Title: Mitogen-activated protein kinase kinase kinase kinase 5 (MAP4K5), Chlorocebus sabaeus [A0A0D9RRL3]

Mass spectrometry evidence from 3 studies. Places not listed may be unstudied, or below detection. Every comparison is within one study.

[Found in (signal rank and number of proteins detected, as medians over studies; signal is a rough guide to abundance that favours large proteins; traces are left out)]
• Vero E6 cells | rank 2500 of 4000 (1 study)
• Vero E6 cells (Chlorocebus sabaeus with Severe acute respiratory syndrome coronavirus 2) | rank 2600 of 4300 (2 studies, 2300 to 3000)
• COS-7 cells | rank 4500 of 7900 (1 study)